Title: Polyunsaturated phospholipid species in human MCF-10A breast epithelial cells given a 1:1 omega-6/omega-3 fatty acid mix

MCF-10A is a non-tumorigenic human mammary epithelial line that immortalized spontaneously. These wild-type cells were grown in their standard serum-containing medium with added arachidonic acid (AA, an omega-6 fatty acid, 20:4) and the omega-3 fatty acids eicosapentaenoic acid (EPA, 20:5) and docosahexaenoic acid (DHA, 22:6), in an equal omega-6 to omega-3 ratio. Lipids were extracted from whole cells and measured by reversed-phase LC-MS in negative ion mode.

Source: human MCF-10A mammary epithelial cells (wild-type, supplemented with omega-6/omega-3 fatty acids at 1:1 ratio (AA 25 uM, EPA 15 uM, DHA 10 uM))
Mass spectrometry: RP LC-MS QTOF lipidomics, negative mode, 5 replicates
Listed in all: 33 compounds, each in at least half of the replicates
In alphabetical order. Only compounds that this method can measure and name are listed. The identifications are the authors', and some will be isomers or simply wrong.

PC 16:0_20:5
PC 18:0_20:4
PC 18:1_20:5
PE 16:0_20:4
PE 16:0_20:5
PE 18:0_20:4
PE 18:0_20:5
PE 18:0_22:6
PE 18:1_20:4
PE 18:1_20:5
PE 24:4_20:5
PE O-16:1_20:4
PE O-16:1_20:5
PE O-18:1_20:4
PE O-18:1_20:5
PE O-18:1_22:6
PE O-18:2_20:5
PE O-18:2_22:6
PG 18:1_22:6
PG 18:2_22:6
PG 20:3_20:4
PG 20:3_22:6
PG 20:4_22:6
PG 20:5_22:6
PG 22:4_22:6
PG 22:5_22:6
PG 22:6_22:6
PI 16:0_20:4
PI 16:0_20:5
PI 18:0_20:4
PI 18:0_20:5
PI 18:0_22:6
PI 18:1_20:5

This is a focused panel rather than a whole lipidome: every species carries at least one 20:4, 20:5 or 22:6 chain, the fatty acids that were supplied. The PG species with two polyunsaturated chains, such as PG 22:6_22:6, have the same mass as bis(monoacylglycero)phosphate, so some of them may be that lysosomal lipid instead.